**Secretome of LPS-tolerant versus untreated mouse RAW 264.7 macrophages**

Repeated exposure of macrophages to bacterial lipopolysaccharide (LPS) induces endotoxin tolerance, a state in which a new challenge no longer triggers a full inflammatory response. Mouse RAW 264.7 macrophages in serum-free medium received 100 ng/mL LPS twice, 24 h apart, and the medium was collected 6 h after the second dose. This conditioned medium was compared with that of untreated cells using stable-isotope labelling.

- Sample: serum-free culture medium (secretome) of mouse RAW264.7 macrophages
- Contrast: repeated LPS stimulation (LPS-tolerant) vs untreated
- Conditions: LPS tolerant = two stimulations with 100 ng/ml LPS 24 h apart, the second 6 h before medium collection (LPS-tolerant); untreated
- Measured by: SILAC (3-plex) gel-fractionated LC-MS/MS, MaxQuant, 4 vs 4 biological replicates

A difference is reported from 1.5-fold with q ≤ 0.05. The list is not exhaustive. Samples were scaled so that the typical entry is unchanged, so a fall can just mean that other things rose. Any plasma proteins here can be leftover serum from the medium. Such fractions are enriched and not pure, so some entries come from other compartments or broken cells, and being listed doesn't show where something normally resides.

Of 619 proteins tested, 17 were higher and 27 lower in “LPS tolerant” than in “untreated”.

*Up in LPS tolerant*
{"Symbol": "Serpine1", "Accession": "P22777", "Name": "Plasminogen activator inhibitor 1", "Fold change": "24×", "q": 0.003}
{"Symbol": "Mmp9", "Accession": "P41245", "Name": "Matrix metalloproteinase-9", "Fold change": "13×", "q": 0.007}
{"Symbol": "Gpnmb", "Accession": "Q99P91", "Name": "Transmembrane glycoprotein NMB", "Fold change": "6.9×", "q": 0.01}
{"Symbol": "D1Pas1/Ddx3x/Ddx3y", "Accession": "P16381", "Name": "Putative ATP-dependent RNA helicase Pl10", "Fold change": "6.1×", "q": 0.04}
{"Symbol": "Rps3a", "Accession": "P97351", "Name": "Small ribosomal subunit protein eS1", "Fold change": "4.3×", "q": 0.05}
{"Symbol": "Spp1", "Accession": "P10923", "Name": "Osteopontin", "Fold change": "3.8×", "q": 0.02}
{"Symbol": "Hk3", "Accession": "Q3TRM8", "Name": "Hexokinase-3", "Fold change": "3.1×", "q": 0.05}
{"Symbol": "Prdx5", "Accession": "P99029", "Name": "Peroxiredoxin-5, mitochondrial", "Fold change": "2.9×", "q": 0.03}
{"Symbol": "Eif4a1/Eif4a2", "Accession": "P60843", "Name": "Eukaryotic initiation factor 4A-I", "Fold change": "2.3×", "q": 0.04}
{"Symbol": "Hcls1", "Accession": "P49710", "Name": "Hematopoietic lineage cell-specific protein", "Fold change": "1.8×", "q": 0.04}
{"Symbol": "Actb", "Accession": "P60710", "Name": "Actin, cytoplasmic 1", "Fold change": "1.7×", "q": 0.02}
{"Symbol": "Tln1", "Accession": "P26039", "Name": "Talin-1", "Fold change": "1.6×", "q": 0.04}
{"Symbol": "Wdr1", "Accession": "O88342", "Name": "WD repeat-containing protein 1", "Fold change": "1.5×", "q": 0.04}

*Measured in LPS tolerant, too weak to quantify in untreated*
{"Gene": "Lcn2", "Accession": "P11672", "Description": "Neutrophil gelatinase-associated lipocalin", "Replicates detected": "4/4"}
{"Gene": "Cmpk2", "Accession": "Q3U5Q7", "Description": "UMP-CMP kinase 2, mitochondrial", "Replicates detected": "4/4"}
{"Gene": "Procr", "Accession": "Q64695", "Description": "Endothelial protein C receptor", "Replicates detected": "4/4"}
{"Gene": "Rpl10/Rpl10l", "Accession": "Q6ZWV3", "Description": "Large ribosomal subunit protein uL16", "Replicates detected": "4/4"}

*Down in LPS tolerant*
{"Gene name": "Csf1r", "Protein id": "P09581", "Name": "Macrophage colony-stimulating factor 1 receptor", "Fold change": "17×", "q": 0.02}
{"Gene name": "Cst3", "Protein id": "P21460", "Name": "Cystatin-C", "Fold change": "13×", "q": 0.03}
{"Gene name": "Emilin2", "Protein id": "Q8K482", "Name": "EMILIN-2", "Fold change": "12×", "q": 0.003}
{"Gene name": "H3-3a/H3c2/H3c1/…", "Protein id": "P84244", "Name": "Histone H3.3", "Fold change": "8.9×", "q": 0.005}
{"Gene name": "Lpl", "Protein id": "P11152", "Name": "Lipoprotein lipase", "Fold change": "8.7×", "q": 0.02}
{"Gene name": "Gns", "Protein id": "Q8BFR4", "Name": "N-acetylglucosamine-6-sulfatase", "Fold change": "6.7×", "q": 0.02}
{"Gene name": "Naglu", "Protein id": "O88325", "Name": "Alpha-N-acetylglucosaminidase", "Fold change": "6.5×", "q": 0.04}
{"Gene name": "Tpp1", "Protein id": "O89023", "Name": "Tripeptidyl-peptidase 1", "Fold change": "6.5×", "q": 0.03}
{"Gene name": "H4c1", "Protein id": "P62806", "Name": "Histone H4", "Fold change": "5.5×", "q": 0.04}
{"Gene name": "Hist1h2bp/H2bc12/H2bc4/…", "Protein id": "Q8CGP2", "Name": "Histone H2B type 1-P", "Fold change": "5.5×", "q": 0.04}
{"Gene name": "Clstn1", "Protein id": "Q9EPL2", "Name": "Calsyntenin-1", "Fold change": "5.1×", "q": 0.04}
{"Gene name": "Gm2a", "Protein id": "Q60648", "Name": "Ganglioside GM2 activator", "Fold change": "4.9×", "q": 0.007}
{"Gene name": "Gsn", "Protein id": "P13020", "Name": "Gelsolin", "Fold change": "3.8×", "q": 0.004}
{"Gene name": "Lyz2", "Protein id": "P08905", "Name": "Lysozyme C-2", "Fold change": "3.5×", "q": 0.003}
{"Gene name": "Grn", "Protein id": "P28798", "Name": "Progranulin", "Fold change": "3.4×", "q": 0.02}
{"Gene name": "Ctsa", "Protein id": "P16675", "Name": "Lysosomal protective protein", "Fold change": "3.3×", "q": 0.04}
{"Gene name": "Atp6ap2", "Protein id": "Q9CYN9", "Name": "Renin receptor", "Fold change": "3.2×", "q": 0.007}
{"Gene name": "Mfge8", "Protein id": "P21956", "Name": "Lactadherin", "Fold change": "3.2×", "q": 0.05}
{"Gene name": "Atp6ap1", "Protein id": "Q9R1Q9", "Name": "V-type proton ATPase subunit S1", "Fold change": "3.1×", "q": 0.02}
{"Gene name": "Nucb1", "Protein id": "Q02819", "Name": "Nucleobindin-1", "Fold change": "2.6×", "q": 0.02}
{"Gene name": "B2m", "Protein id": "P01887", "Name": "Beta-2-microglobulin", "Fold change": "2.5×", "q": 0.02}
{"Gene name": "Lmna", "Protein id": "P48678", "Name": "Prelamin-A/C", "Fold change": "1.9×", "q": 0.05}
{"Gene name": "Isyna1", "Protein id": "Q9JHU9", "Name": "Inositol-3-phosphate synthase 1", "Fold change": "1.8×", "q": 0.04}
{"Gene name": "Pcna", "Protein id": "P17918", "Name": "Proliferating cell nuclear antigen", "Fold change": "1.7×", "q": 0.05}
{"Gene name": "Ptpn6", "Protein id": "P29351", "Name": "Tyrosine-protein phosphatase non-receptor type 6", "Fold change": "1.6×", "q": 0.05}
{"Gene name": "Psat1", "Protein id": "Q99K85", "Name": "Phosphoserine aminotransferase", "Fold change": "1.6×", "q": 0.05}
{"Gene name": "Mdh1", "Protein id": "P14152", "Name": "Malate dehydrogenase, cytoplasmic", "Fold change": "1.6×", "q": 0.04}

Proteins associated with prolonged LPS exposure and tissue remodelling are higher, including PAI-1 (Serpine1), MMP-9, GPNMB and osteopontin; lipocalin-2 is detected only in the tolerant medium. Many lysosomal hydrolases, cystatin C, the CSF-1 receptor and core histones are lower. Because the tolerant cells were exposed to LPS for about 30 h in total, some of these differences may reflect prolonged stimulation rather than tolerance as such.